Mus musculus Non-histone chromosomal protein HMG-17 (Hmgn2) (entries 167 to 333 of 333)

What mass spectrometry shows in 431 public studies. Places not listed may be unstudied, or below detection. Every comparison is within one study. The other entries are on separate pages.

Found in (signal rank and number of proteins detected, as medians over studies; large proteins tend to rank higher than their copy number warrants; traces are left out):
stomach: rank 2600 of 8000 (2 studies, 1700 to 3500)
subcutaneous white adipose tissue: rank 2400 of 7100 (2 studies, 640 to 4200)
hippocampus: rank 2100 of 5200 (11 studies, middle half 1600 to 2700)
embryo: rank 2200 of 5700 (1 study)
embryonic fibroblasts: rank 2400 of 6400 (17 studies, middle half 1100 to 2600)
skeletal muscle: rank 1800 of 3800 (4 studies, 1100 to 2600)
left atrium: rank 2200 of 5500 (1 study)
hepatocytes: rank 2500 of 7100 (2 studies, 1600 to 3500)
preCFU-E bone marrow progenitors: rank 2000 of 4400 (1 study)
immortalized bone marrow-derived macrophages: rank 2200 of 5100 (3 studies, 920 to 4200)
colon: rank 2100 of 4800 (5 studies, 890 to 2900)
Th2 cells: rank 2700 of 7200 (1 study)
CGR8 cells: rank 2400 of 6000 (1 study)
liver: rank 2400 of 5700 (38 studies, middle half 1600 to 3200)
B16 cells: rank 2400 of 5600 (1 study)
head: rank 2500 of 5800 (1 study)
cortical cultures (Mus musculus with Human alphaherpesvirus 1): rank 2100 of 4100 (1 study)
preMegE bone marrow progenitors: rank 2200 of 4200 (1 study)
diaphragm: rank 2600 of 6100 (1 study)
dorsal root ganglion: rank 3000 of 7900 (3 studies, 2900 to 3000)
paw skin: rank 2800 of 6900 (2 studies, 1600 to 4000)
cerebral cortex: rank 2600 of 5900 (6 studies, 250 to 6000)
calvaria: rank 2300 of 4600 (1 study)
small intestine epithelium: rank 2200 of 4200 (2 studies, 1900 to 2600)
cortex: rank 2500 of 5400 (2 studies, 2400 to 2700)
MIN6 cells: rank 1900 of 3000 (1 study)
pancreas: rank 3000 of 7400 (2 studies, 2500 to 3600)
neocortex: rank 2600 of 5100 (1 study)
spinal cord macrophages: rank 3300 of 8400 (1 study)
LLC cells: rank 2700 of 5500 (1 study)
blood myeloid cells: rank 2800 of 6000 (1 study)
femur: rank 3100 of 6200 (1 study)
primary neurons: rank 3800 of 9200 (1 study)
thalamus: rank 3800 of 8800 (1 study)
large intestine: rank 3500 of 7300 (1 study)
back skin: rank 2500 of 3600 (1 study)
spleen: rank 3400 of 6600 (7 studies, 620 to 5600)
mIMCD-3 cells: rank 2900 of 5100 (2 studies, 2100 to 3700)
B16-F10 cells: rank 3600 of 7400 (1 study)
GT1-7 cells: rank 2600 of 3700 (1 study)
gastruloids: rank 3200 of 5000 (1 study)
cortical astrocytes: rank 3800 of 6500 (1 study)
kidney tubules: rank 3600 of 5600 (1 study)
kidney glomerulus: rank 4600 of 8800 (1 study)
ML-1 cells: rank 4100 of 7000 (1 study)
pluripotent stem cells: rank 4400 of 7000 (1 study)
gonadal adipose tissue: rank 4400 of 6400 (1 study)

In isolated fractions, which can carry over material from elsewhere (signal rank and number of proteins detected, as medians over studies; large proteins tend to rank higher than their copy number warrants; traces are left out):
leptotene/zygotene spermatocytes, chromatin: rank 22 of 1700 (1 study)
embryonic stem cells, chromatin: rank 96 of 4900 (2 studies, 46 to 150)
dental epithelium, nucleus: rank 82 of 2000 (1 study)
pancreas, peptide fraction (molecular weight cut-off filtrate): rank 50 of 510 (1 study)
forebrain excitatory neurons, nucleus: rank 130 of 2100 (1 study)
lung, nuclear extract: rank 290 of 7400 (1 study)
pachytene/diplotene/diakinesis spermatocytes, chromatin: rank 170 of 2000 (1 study)
heart left ventricle, soluble fraction: rank 260 of 3800 (1 study)
cortical cultures, culture medium (Mus musculus with Human alphaherpesvirus 1): rank 230 of 2600 (1 study)
retina outer nuclear layer, outer nuclear layer: rank 260 of 3200 (1 study)
cortical cultures, culture medium: rank 250 of 2500 (1 study)
liver, pericentric heterochromatin: rank 280 of 2100 (1 study)
kidney, nuclear extract: rank 540 of 7200 (1 study)
cytotoxic T cells, culture medium: rank 230 of 1000 (1 study)
pluripotent stem cells, chromatin: rank 540 of 5600 (1 study)
C2C12 cells, nucleus: rank 560 of 5800 (1 study)
8661 pancreatic cancer cells, culture medium: rank 380 of 2600 (1 study)
C2C12 myotubes, culture medium: rank 270 of 1200 (1 study)
early differentiated embryonic stem cells, chromatin: rank 510 of 4200 (1 study)
liver, nuclear extract: rank 640 of 6500 (1 study)
brain microvessels, microvascular fragments: rank 850 of 9100 (1 study)
brain, pericentric heterochromatin: rank 520 of 2800 (1 study)
lung, insoluble fraction: rank 460 of 2000 (1 study)
MC38 cells, culture medium: rank 440 of 1800 (1 study)
bone marrow neutrophils, neutrophil extracellular traps: rank 730 of 4600 (1 study)
MH-S cells, extracellular vesicles: rank 710 of 4300 (1 study)
embryonic stem cells, nucleus: rank 620 of 3100 (1 study)
bone marrow neutrophils, neutrophil extracellular traps (Mus musculus with SFTS virus): rank 760 of 4200 (1 study)
embryonic stem cells, mitotic chromosomes: rank 740 of 3100 (1 study)
epiblast stem cells, chromatin: rank 850 of 4000 (1 study)
embryonic stem cells, nuclear extract: rank 710 of 2700 (1 study)
liver, post-nuclear supernatant: rank 910 of 3800 (1 study)

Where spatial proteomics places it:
nuclear chromatin: E14TG2a cells
chromatin: E14TG2a cells

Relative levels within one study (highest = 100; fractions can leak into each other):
spleen 100, cerebellum 46, skeletal muscle 44, heart 24, down to liver 18
microglia 100, cultured microglia 16, BV-2 cells 6
brain 100, kidney 96, liver 49
bone marrow 100, small intestine 96, lung 61, heart 52, down to gonadal adipose tissue 25
paw skin 100, dorsal root ganglion 45, dorsal spinal cord 40, sciatic nerve 21
fractions of neural stem cells: nucleus 100, whole 9, cytosol 4

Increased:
secreted proteins in concentrated culture supernatant of mouse 9091 pancreatic cancer cells; trametinib plus nintedanib (7 days) vs untreated: 1.9-fold (n=3)
B cells purified from lymph nodes of adult C57BL/6 mice; anti-CD40 + IL-4 (40 h) vs naive: 1.6-fold (n=3)
myelin purified from brains of mice; Fa2h knockout vs wild type, at 13 months of age: 1.6-fold (n=3)
bronchoalveolar lavage fluid of mice; LPS (48 h) vs unchallenged, wild type mice: 8.5-fold
bronchoalveolar lavage fluid of mice; LPS (48 h) vs unchallenged, mannose receptor knockout mice: 17-fold
cultured Kras-driven mouse cancer cells (PMXS vector control line); 24 h starvation vs untreated: 1.3-fold (n=3)
forepaws of mice; RDEB vs wild type, 3-4 weeks old: 2.4-fold (n=3)
mouse embryonic stem cell-derived gastruloids; 120 h vs 0 h: 1.9-fold (n=3)
mouse embryonic stem cell-derived gastruloids; 72 h vs 0 h: 3.2-fold (n=3)
mouse embryonic stem cell-derived gastruloids; 96 h vs 0 h: 3.3-fold (n=3)
neutrophils differentiated from mouse Hoxb8 cells for 4 days vs mouse Hoxb8 cell-derived progenitors, before differentiation; day 4 neutrophils vs day 0 progenitors, control cells: 2.8-fold (n=3)
kidney of adult mice; unilateral ureteral obstruction vs sham operation: 3.2-fold (n=5)
liver of mice; CDAHFD vs regular chow: 1.5-fold (n=6)
liver of male C57BL/6 mice; CCl4 vs olive oil control: 1.6-fold (n=3)
liver of LAP-tTA/tetO-MYC mice; MYC-driven hepatocellular carcinoma (MYC on) vs normal liver (MYC off): 9.3-fold (n=9)
mouse embryonic fibroblast (MEF) cells; osmotic stress (sucrose 450 mosm/L, 24 h) vs control medium, both Bpgm knockdown: 3.3-fold (n=5)
allograft tumors of mouse melanoma cells grown in C57BL/6 mice; Ndufs4 knockout vs non-targeting control: 1.7-fold (n=4)
mouse MH22a hepatoma cells; tirapazamine-resistant subline (kept in 5 µM tirapazamine) vs parental line: 6.2-fold (n=3)
conditioned medium of cultured pancreatic cancer cells derived from KPCP mouse tumors; BB94 vs DMSO: 1.6-fold (n=3)
phagosomes isolated from RAW264.7 mouse macrophages; IFN-γ activation vs resting: quantified only in IFN-γ (n=3)
right ventricle of adult mice; chronic hypoxia vs standard chow diet (normoxia): 3.1-fold (n=4)
sciatic nerve of 4-week-old male mice; spared nerve injury vs sham surgery, 14 days after: 1.6-fold (n=6)
sorted male germ cells from mouse testis; zygotene vs leptotene spermatocytes: 1.7-fold (n=3)
flow-sorted splenic CD4+ T cells from Plasmodium chabaudi-infected mice at day 6 of infection; activated (CD11a-positive) vs control (CD11a-negative) CD4+ T cells, in wild-type mice: 2.4-fold (n=3)

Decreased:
primary B cells from mouse lymph nodes, activated in culture; LPS + IL-4 stimulation vs naive: 3.4-fold (n=3)
primary B cells from mouse lymph nodes; activated vs naive: 5.2-fold (n=3)
CD19+ B cells sorted from lymph nodes of adult C57BL/6 mice; LPS and IL-4 (24 h) vs naive: 2.9-fold (n=3)
B cells purified from lymph nodes of adult C57BL/6 mice; anti-IgM + anti-CD40 (40 h) vs naive: 1.9-fold (n=3)
small-protein-enriched blood plasma of male C57BL/6J mice; cold (5 °C) vs thermoneutral (30 °C), 3 weeks: 6.1-fold (n=8)
conditioned serum-free medium of differentiated C2C12 myotubes; insulin (10 nM, 6 h) vs untreated: 1.6-fold (n=5)
primary CD4+ T cells from mice transduced with an empty vector; CD3/CD28 activation for 48 h vs non-stimulated, empty vector: 3-fold (n=4)
CD8+ T cells from wild-type mice; CD3/CD28 stimulation for 48 h vs not stimulated, Foxk1 knockout: 1.7-fold (n=4)
EpCAM+ colonic epithelial cells sorted from distal colon of C57BL/6 mice; wild-type C. rodentium-attached cells (6 dpi) vs uninfected: 1.7-fold (n=3)
EpCAM+ colonic epithelial cells sorted from distal colon of C57BL/6 mice; C. rodentium-attached vs non-attached cells, wild-type infection at 6 dpi: 1.6-fold (n=3)
mouse embryonic fibroblasts and early iPSC colonies during reprogramming with Yamanaka factors; day 3 vs day 0 of reprogramming, wild-type: 2.7-fold (n=3)
mouse embryonic fibroblasts and early iPSC colonies during reprogramming with Yamanaka factors; day 3 vs day 0 of reprogramming, CYLD-deficient: 2.2-fold (n=3)
mouse E14Tg2a embryonic stem cells; serum/LIF steady state vs 2iL ground state: 2.2-fold (n=3)
mouse E14Tg2a embryonic stem cells; epiblast-like stem cells (72 h) vs 2iL ground state: 2.5-fold (n=3)
mouse E14Tg2a embryonic stem cells; 2iL to serum/LIF for 1 day vs 2iL: 3.1-fold (n=3)
mouse E14Tg2a embryonic stem cells; 2iL to serum/LIF for 3 days vs 2iL: 2.2-fold (n=3)
mouse embryonic stem cell lines cultured in 2i medium without feeders; NOD vs B6 strain background: 1.3-fold (n=9)
cranial motor neurons induced from mouse embryonic stem cells; cyclopiazonic acid (36 h) vs untreated: 2-fold (n=2)
mouse embryonic stem cell-derived gastruloids; 48 h vs 0 h: 3-fold (n=3)
heart of young mice; cardiac-specific Cox10 knockout vs wild type: 1.7-fold (n=5)
hearts of adult C57BL/6J mice; Alpk3 W1538X mutant (control AAV9) vs wild type: 2.8-fold (n=5)
mini-gut organoids grown from mouse Lgr5+ intestinal stem cells in Matrigel; differentiated enterocyte-like state (Wnt inhibition with IWP-2) vs crypt-like state (Wnt stimulation with CHIR99021): 1.9-fold (n=3)
mini-gut organoids grown in Matrigel from mouse Lgr5+ intestinal stem cells; differentiated (Wnt inhibition, IWP-2) vs crypt-like (Wnt stimulation, CHIR99021): 2.1-fold (n=3)
whole lenses of postnatal day 1 C57BL/6J mice vs whole lenses of embryonic day 15.5 C57BL/6J mice; postnatal day 1 vs embryonic day 15.5, wild type: 1.8-fold (n=3)
whole lenses of postnatal day 30 C57BL/6J mice vs whole lenses of postnatal day 1 C57BL/6J mice; postnatal day 30 vs postnatal day 1, wild type: 2.2-fold (n=3)
liver of male C57BL/6 mice; NPLC0393 vs no NPLC0393, both with CCl4: 1.4-fold (n=3)
macrophages differentiated in culture from mouse Hoxb8 progenitors with M-CSF; LPS (100 ng/ml, 24 h) vs untrained: 3-fold (n=4)
macrophages differentiated in culture from mouse Hoxb8 progenitors with M-CSF; poly(I:C) (10 µg/ml, 24 h) vs untrained: 3.5-fold (n=4)
naive CD4+ T cells purified from spleens of mice; 24 h activation with anti-CD3/CD28 vs resting, young mice: 2.3-fold (n=3)
oocytes isolated from mouse ovaries; postnatal day 10 vs day 5: 1.5-fold (n=6)
oocytes isolated from mouse ovaries; postnatal day 15 vs day 10: 3.8-fold (n=6)
islets of Langerhans from young adult mice; beta-cell Atg7 knockout vs littermate control: 1.4-fold (n=3)
paw skin (dermis and epidermis) of C57BL/6J mice; 14-week-old vs 4-week-old females: 3-fold (n=4)
neural retina of mice; AdipoR1 knockout vs wild type: 1.9-fold (n=6)
retinas of adult C57BL/6J mice; Rho P23H/WT retinitis pigmentosa model vs wild type: 1.5-fold (n=8)
retina of dark-reared C57BL/6J mice at about postnatal day 37; rd10 retinal degeneration vs wild type, both dark-reared: 3.1-fold (n=4)
subcutaneous white adipose tissue of male C57BL/6J mice; cold (5 °C) vs thermoneutral (30 °C), 3 weeks: 1.7-fold (n=5)

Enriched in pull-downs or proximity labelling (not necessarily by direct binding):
brain tissue of wild-type and R6/2 Huntington's disease model mice, co-immunoprecipitation; anti-RBM5 rabbit antibody pull-down vs no-antibody control, wild type: 2.3-fold (n=4)
streptavidin pull-downs of EdU-labelled DNA-bound proteins from murine polyomavirus-infected C57 mouse embryonic fibroblasts; EdU pulse vs DMSO control, harvested immediately: 9.1-fold (n=5)
mitotic lysate pellet of metaphase-arrested mouse E14Tg2a embryonic stem cells; flow-sorted mitotic chromosomes vs mitotic lysate pellet: 6-fold (n=3)

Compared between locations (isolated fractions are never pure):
Mus musculus; brain capillary fraction vs whole brain lysate: 1.8-fold higher (n=4)
fractions of E14 mouse embryonic stem cells; nuclear extract vs cytosolic fraction: quantified only in Nuclear extract (n=2)
FACS-sorted cells from mouse embryonic stem cell-derived gastruloids; RFP-positive vs reporter-negative cells: 2.7-fold higher (n=3)
Mus musculus; heart vs skeletal muscle: 1.9-fold lower (n=4)
Mus musculus nuclear extract; kidney vs liver, ZT7: 1.8-fold higher (n=3)
Mus musculus; liver vs brain: 2-fold lower (n=2)
Mus musculus nuclear extract; lung vs liver, ZT7: 3.7-fold higher (n=3)
Mus musculus nuclear extract; lung vs liver, ZT10: 4.5-fold higher (n=3)
mouse neural stem cells; nucleus vs whole cell input: 12-fold higher (n=4)
mouse neural stem cells; nucleus vs cytosol: 25-fold higher (n=4)
Mus musculus; pDC vs cDC2: 1.7-fold higher (n=4)
Mus musculus; outer nuclear layer vs photoreceptor segments, in control mice: 16-fold higher (n=6)
Mus musculus; telencephalon vs cerebellum: 2.1-fold lower (n=4)

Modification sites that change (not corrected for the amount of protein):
S25 phosphorylation (P09602): mouse Ba/F3 pro-B cells expressing JAK2; ruxolitinib and EPO vs EPO alone, wild-type JAK2: 2.6-fold lower (n=4)
S29 phosphorylation (P09602): mouse Ba/F3 pro-B cells expressing JAK2; EPO vs untreated, wild-type JAK2: 3.1-fold higher (n=4)
S29 phosphorylation (P09602): mouse Ba/F3 pro-B cells expressing JAK2; ruxolitinib and EPO vs EPO alone, wild-type JAK2: 4.4-fold lower (n=4)